**VPS37B subunit of ESCRT-I (VPS37B), Sus scrofa [F1REY0]**

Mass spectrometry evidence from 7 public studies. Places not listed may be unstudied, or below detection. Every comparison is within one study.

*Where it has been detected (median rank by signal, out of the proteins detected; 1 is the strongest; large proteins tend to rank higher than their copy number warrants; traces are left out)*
* pancreatic ductal organoids | rank 2700 of 8300 (1 study)
* anterior pituitary cells | rank 2500 of 6400 (1 study)
* left atrium | rank 2800 of 5200 (1 study)
* heart left ventricle | rank 2400 of 3500 (1 study)
* pancreas | rank 3300 of 6500 (2 studies, 2600 to 4100)
* left ventricle | rank 3000 of 5000 (1 study)
* right ventricle | rank 3000 of 5000 (1 study)
* right atrium | rank 3200 of 5200 (1 study)
* endometrium | rank 3300 of 5100 (1 study)